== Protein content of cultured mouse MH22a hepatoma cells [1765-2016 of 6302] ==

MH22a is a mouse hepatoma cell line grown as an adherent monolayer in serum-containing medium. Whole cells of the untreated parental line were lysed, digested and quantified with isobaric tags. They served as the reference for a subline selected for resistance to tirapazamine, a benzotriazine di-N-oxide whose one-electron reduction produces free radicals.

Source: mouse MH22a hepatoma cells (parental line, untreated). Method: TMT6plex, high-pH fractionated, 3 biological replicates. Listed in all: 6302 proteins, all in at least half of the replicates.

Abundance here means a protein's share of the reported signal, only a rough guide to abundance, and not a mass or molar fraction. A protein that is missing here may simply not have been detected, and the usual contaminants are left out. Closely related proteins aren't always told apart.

Symbol	Protein	Amount (ppm)
Fabp3-ps1	Protein Fabp3-ps1	170
Rpl32	Large ribosomal subunit protein eL32	170
Eif2b5	Translation initiation factor eIF2B subunit epsilon	170
Preb	Prolactin regulatory element binding, isoform CRA_c	170
Zadh2	Zinc binding alcohol dehydrogenase, domain containing 2	160
Plekha7	Pleckstrin homology domain-containing family A member 7	160
Glrx3	Glutaredoxin-3	160
Fryl	Protein Fryl	160
Ppp1r7	Protein phosphatase 1 regulatory subunit 7	160
Acss2	Acetyl-coenzyme A synthetase, cytoplasmic	160
Rrs1	Ribosome biogenesis regulatory protein homolog	160
Ctnnbl1	Beta-catenin-like protein 1	160
Oxsr1	Serine/threonine-protein kinase OSR1	160
Magi1	Membrane-associated guanylate kinase, WW and PDZ domain-containing protein 1	160
Lsm6	U6 snRNA-associated Sm-like protein LSm6	160
Cox5b	Cytochrome c oxidase subunit 5B, mitochondrial	160
Commd3	COMM domain-containing protein 3	160
Usp19	Ubiquitin carboxyl-terminal hydrolase 19	160
Decr1	2,4-dienoyl-CoA reductase, mitochondrial	160
Arih1	E3 ubiquitin-protein ligase ARIH1	160
Cox17	Cytochrome c oxidase copper chaperone	160
Rpl23	Large ribosomal subunit protein uL14	160
Vapa	Vesicle-associated membrane protein-associated protein A	160
Chp1	Calcineurin B homologous protein 1	160
Agfg1	Arf-GAP domain and FG repeat-containing protein 1	160
Mlec	Malectin	160
Nr3c1	Glucocorticoid receptor	160
Wdr44	WD repeat-containing protein 44	160
Opa1	Dynamin-like GTPase OPA1, mitochondrial	160
Pum2	Pumilio homolog 2	160
Apex1	DNA repair nuclease/redox regulator APEX1	160
Cstb	Cystatin-B	160
Gnai2	Guanine nucleotide-binding protein G(i) subunit alpha-2	160
Tra2a	Transformer-2 protein homolog alpha	160
Bub1b	Mitotic checkpoint serine/threonine-protein kinase BUB1 beta	160
Map3k5	Mitogen-activated protein kinase kinase kinase 5	160
Ndufaf1	Complex I intermediate-associated protein 30, mitochondrial	160
Rbm6	Protein Rbm6	160
Acsl3	Fatty acid CoA ligase Acsl3	160
Tyms	Thymidylate synthase	160
Hprt1	Hypoxanthine-guanine phosphoribosyltransferase	160
Psme3	Proteasome activator complex subunit 3	160
Med1	Mediator of RNA polymerase II transcription subunit 1	160
Zbtb38	CtBP-interacting BTB zinc finger protein	160
Mad2l1	MAD2 mitotic arrest deficient-like 1 (Yeast)	160
Map6	Microtubule-associated protein 6	160
Dhx36	ATP-dependent DNA/RNA helicase DHX36	160
Ogt	UDP-N-acetylglucosamine--peptide N-acetylglucosaminyltransferase 110 kDa subunit	160
Hibch	3-hydroxyisobutyryl-CoA hydrolase, mitochondrial	160
Aak1	AP2-associated protein kinase 1	160
Nhlrc2	NHL repeat containing 2	160
Jup	Junction plakoglobin	160
Nln	Neurolysin, mitochondrial	160
Ddah1	N(G),N(G)-dimethylarginine dimethylaminohydrolase 1	160
Mri1	Methylthioribose-1-phosphate isomerase	160
Rabep1	Rab GTPase-binding effector protein 1	160
Mcmbp	Mini-chromosome maintenance complex-binding protein	160
Amacr	Alpha-methylacyl-CoA racemase	160
Fanci	Fanconi anemia group I protein homolog	160
Plxna1	Plexin-A1	160
Hdac2	Histone deacetylase	160
Cbx1	Chromobox protein homolog 1	160
Sptlc2	Serine palmitoyltransferase 2	160
D3YYI8	Histone deacetylase	160
Eml2	Echinoderm microtubule-associated protein-like 2	160
Scly	Selenocysteine lyase	160
Atpif1	ATPase inhibitor, mitochondrial	160
Rcor1	REST corepressor 1	160
Map4k5	Mitogen-activated protein kinase kinase kinase kinase	160
Rps6ka3	Ribosomal protein S6 kinase alpha-3	160
Crot	Peroxisomal carnitine O-octanoyltransferase	160
Ehd4	EH domain-containing protein 4	160
Gpn1	GPN-loop GTPase 1	160
Dpm1	Dolichol-phosphate mannosyltransferase subunit 1	160
Ak3	GTP:AMP phosphotransferase AK3, mitochondrial	160
Sap18b	Histone deacetylase complex subunit SAP18	160
Vapb	Vesicle-associated membrane protein, associated protein B and C	160
Ndc80	Kinetochore protein NDC80 homolog	160
Jak1	Tyrosine-protein kinase	160
Pccb	Propionyl-CoA carboxylase beta chain, mitochondrial	160
Specc1	Cytospin-B	160
Ajuba	LIM domain-containing protein ajuba	160
Gpatch4	G patch domain-containing protein 4	160
Asah1	Acid ceramidase	160
Nfx1	Transcriptional repressor NF-X1	160
Hpf1	Histone PARylation factor 1	160
Taf1	Transcription initiation factor TFIID subunit 1	160
Znf207	BUB3-interacting and GLEBS motif-containing protein ZNF207	160
Usp16	Ubiquitin carboxyl-terminal hydrolase 16	160
Vrk1	Serine/threonine-protein kinase VRK1	160
Arid4a	AT-rich interactive domain-containing protein 4A	160
Dbn1	Drebrin	160
Eif3f	Eukaryotic translation initiation factor 3 subunit F	160
Exoc6b	Exocyst complex component 6B	160
Pcf11	Pre-mRNA cleavage complex 2 protein Pcf11	160
Steap1	STEAP1 protein	160
Magt1	Magnesium transporter protein 1	160
Prpf39	Pre-mRNA-processing factor 39	160
Eif3k	Eukaryotic translation initiation factor 3 subunit K	160
Ube4a	Ubiquitin conjugation factor E4 A	160
Bub3	Mitotic checkpoint protein BUB3	160
Foxk1	Forkhead box protein K1	160
Virma	Protein virilizer homolog	160
Ahsa2	Activator of 90 kDa heat shock protein ATPase homolog 2	160
Dcps	m7GpppX diphosphatase	160
Nipsnap2	Protein NipSnap homolog 2	160
Acap2	Arf-GAP with coiled-coil, ANK repeat and PH domain-containing protein 2	160
Wdr7	WD repeat-containing protein 7	160
Utp3	Something about silencing protein 10	160
Exoc1	Exocyst complex component 1	160
Tlk2	Serine/threonine-protein kinase tousled-like 2	160
H1-2	Histone H1.2	160
Cotl1	Coactosin-like protein	160
Dctn2	Dynactin 2	160
Mthfd2	Bifunctional methylenetetrahydrofolate dehydrogenase/cyclohydrolase, mitochondrial	160
Ddx52	Probable ATP-dependent RNA helicase DDX52	160
Ltv1	Protein LTV1 homolog	160
Haus3	HAUS augmin-like complex subunit 3	160
Ap2a1	AP-2 complex subunit alpha-1	160
Mms19	MMS19 nucleotide excision repair protein homolog	160
Sp1	Trans-acting transcription factor 1	160
Gphn	Gephyrin	160
Kif13b	Protein Kif13b	160
Klhdc4	Kelch domain-containing protein 4	150
Bmp2k	BMP-2-inducible protein kinase	150
Mrpl10	Large ribosomal subunit protein uL10m	150
Pspc1	Paraspeckle component 1	150
Chd1	Chromodomain-helicase-DNA-binding protein 1	150
Nap1l4	Nucleosome assembly protein 1-like 4	150
Wfs1	Wolframin	150
Nsd2	Histone-lysine N-methyltransferase NSD2	150
Pdap1	28 kDa heat- and acid-stable phosphoprotein	150
Mfsd10	Major facilitator superfamily domain-containing protein 10	150
Setd1a	Histone-lysine N-methyltransferase SETD1A	150
Ddx50	ATP-dependent RNA helicase DDX50	150
Tars3	Threonine--tRNA ligase 2, cytoplasmic	150
Prmt7	Protein arginine N-methyltransferase 7	150
Ddah2	Putative hydrolase DDAH2	150
Nedd8	Ubiquitin-like protein NEDD8	150
Ppp6c	Serine/threonine-protein phosphatase 6 catalytic subunit	150
Ykt6	Synaptobrevin homolog YKT6	150
Hint1	Adenosine 5'-monophosphoramidase HINT1	150
Gabpa	GA-binding protein alpha chain	150
Idi1	Isopentenyl-diphosphate Delta-isomerase 1	150
Dnajc3	DnaJ (Hsp40) homolog, subfamily C, member 3	150
Fcho2	F-BAR domain only protein 2	150
Ola1	Obg-like ATPase 1	150
Tollip	Toll interacting protein, isoform CRA_b	150
Cbr3	Carbonyl reductase [NADPH] 3	150
Rexo4	RNA exonuclease 4	150
Usp36	Ubiquitin carboxyl-terminal hydrolase 36	150
Asun	Protein asunder homolog	150
Shtn1	Shootin-1	150
Setx	Probable helicase senataxin	150
Cog4	Conserved oligomeric Golgi complex subunit 4	150
Chuk	Inhibitor of nuclear factor kappa-B kinase subunit alpha	150
Ints12	Integrator complex subunit 12	150
Qrich1	Glutamine-rich protein 1	150
Cops4	COP9 signalosome complex subunit 4	150
Rint1	RAD50-interacting protein 1	150
Madd	MAP kinase-activating death domain protein	150
Znfx1	NFX1-type zinc finger-containing protein 1	150
Rbks	Ribokinase	150
Pdlim5	PDZ and LIM domain protein 5	150
Thada	tRNA (32-2'-O)-methyltransferase regulator THADA	150
Pcyt1a	Choline-phosphate cytidylyltransferase A	150
Gns	N-acetylglucosamine-6-sulfatase	150
H1-4	Histone H1.4	150
D3YYL7	Protein Gm10126	150
Ndufv1	NADH dehydrogenase [ubiquinone] flavoprotein 1, mitochondrial	150
Atp5f1e	ATP synthase F(1) complex subunit epsilon, mitochondrial	150
Flot1	Flotillin-1	150
Rela	Transcription factor p65	150
Capg	Capping protein (Actin filament), gelsolin-like	150
Pole2	DNA polymerase epsilon subunit 2	150
H1-5	Histone H1.5	150
Nelfb	Negative elongation factor B	150
Saal1	Protein SAAL1	150
Oplah	5-oxoprolinase	150
Psmd14	26S proteasome non-ATPase regulatory subunit 14	150
Cdk5	Cyclin-dependent kinase 5	150
Arfgap1	ADP-ribosylation factor GTPase-activating protein 1	150
Dbt	Lipoamide acyltransferase component of branched-chain alpha-keto acid dehydrogenase complex, mitochondrial	150
Stx18	Syntaxin-18	150
Lin7c	Protein lin-7 homolog C	150
Hnrnpab	Heterogeneous nuclear ribonucleoprotein A/B	150
Shroom2	Protein Shroom2	150
Arhgef12	Rho guanine nucleotide exchange factor 12	150
Dusp9	Dual specificity phosphatase 9	150
Vav2	Guanine nucleotide exchange factor VAV2	150
Trappc8	Protein Trappc8	150
Abcc1	ATP-binding cassette, sub-family C (CFTR/MRP), member 1	150
Pola2	DNA polymerase alpha subunit B	150
Map2k1	Dual specificity mitogen-activated protein kinase kinase 1	150
Me2	NAD-dependent malic enzyme, mitochondrial	150
Rab24	Ras-related protein Rab-24	150
Gstm1	Glutathione S-transferase Mu 1	150
Fam91a1	DNA segment, Chr 15, ERATO Doi 621, expressed, isoform CRA_a	150
Vps26a	Vacuolar protein sorting-associated protein 26A	150
Pgp	Glycerol-3-phosphate phosphatase	150
Pdcd5	Programmed cell death protein 5	150
Tbx3	T-box transcription factor TBX3	150
Sfswap	Splicing factor, suppressor of white-apricot homolog	150
Clpb	Caseinolytic peptidase B protein homolog	150
Wdr70	WD repeat-containing protein 70	150
Prmt3	Protein arginine N-methyltransferase 3	150
Ilk	Scaffold protein ILK	150
Rasa3	Ras GTPase-activating protein 3	150
Znf451	E3 SUMO-protein ligase ZNF451	150
Cnot3	CCR4-NOT transcription complex subunit 3	150
Lrpap1	Alpha-2-macroglobulin receptor-associated protein	150
Sgta	Small glutamine-rich tetratricopeptide repeat-containing protein alpha	150
Taf2	TAF2 RNA polymerase II, TATA box binding protein (TBP)-associated factor	150
Cs	Citrate synthase, mitochondrial	150
Bnip1	Vesicle transport protein SEC20	150
Atg16l1	Autophagy-related protein 16-1	150
Cherp	Calcium homeostasis endoplasmic reticulum protein	150
Polr3a	DNA-directed RNA polymerase subunit	150
Tmem87a	Transmembrane protein 87A	150
Mcu	Calcium uniporter protein, mitochondrial	150
Hsdl2	Hydroxysteroid dehydrogenase-like protein 2	150
Lama5	Laminin subunit alpha-5	150
Gcc2	GRIP and coiled-coil domain-containing protein 2	150
Chordc1	Cysteine and histidine-rich domain-containing protein 1	150
Pelp1	Proline-, glutamic acid- and leucine-rich protein 1	150
Znf462	Zinc finger protein 462	150
Morc2a	ATPase MORC2A	150
Rab35	RAB35, member RAS oncogene family	150
Hmgn5	High mobility group nucleosome-binding domain-containing protein 5	150
Dpy30	Protein dpy-30 homolog	150
Akap8	A kinase (PRKA) anchor protein 8	150
Zc3h13	Zinc finger CCCH domain-containing protein 13	150
Tyw1	S-adenosyl-L-methionine-dependent tRNA 4-demethylwyosine synthase TYW1	150
Pmpcb	Mitochondrial-processing peptidase subunit beta	150
Htra2	Serine protease HTRA2, mitochondrial	150
Med23	Mediator of RNA polymerase II transcription subunit 23	150
Tra2b	Transformer-2 protein homolog beta	150
Luc7l2	Putative RNA-binding protein Luc7-like 2	150
Rad23a	UV excision repair protein RAD23 homolog A	150
Bcs1l	Mitochondrial chaperone BCS1	150
Psmd8	26S proteasome non-ATPase regulatory subunit 8	150
Rabep2	Rab GTPase-binding effector protein 2	150
Arhgef11	Protein Arhgef11	150
Cox5a	Cytochrome c oxidase subunit 5A, mitochondrial	150
Tmsb10	Thymosin beta	150
Setd3	Actin-histidine N-methyltransferase	150
Med12	Mediator of RNA polymerase II transcription subunit 12	150
Myo1g	Unconventional myosin-Ig	150
Mlkl	Mixed lineage kinase domain-like protein	150
Cep170b	Centrosomal protein of 170 kDa protein B	150
Acadm	Medium-chain specific acyl-CoA dehydrogenase, mitochondrial	150
Nt5dc2	5'-nucleotidase domain containing 2	150